Title: KIF1A Kinesin family member 1A, Bos taurus

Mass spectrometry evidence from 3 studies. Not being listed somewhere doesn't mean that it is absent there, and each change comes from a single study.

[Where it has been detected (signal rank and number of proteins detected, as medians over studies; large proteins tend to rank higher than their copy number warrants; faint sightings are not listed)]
- arcuate nucleus; rank 870 of 4300 (1 study)
- anterior pituitary; rank 1300 of 3800 (1 study)

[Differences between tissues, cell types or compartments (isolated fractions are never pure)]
- outer cortex region 1 vs outer cortex region 2 — insoluble fraction of lens cortex fiber cells from bovine lenses — 1.8× higher (n=4)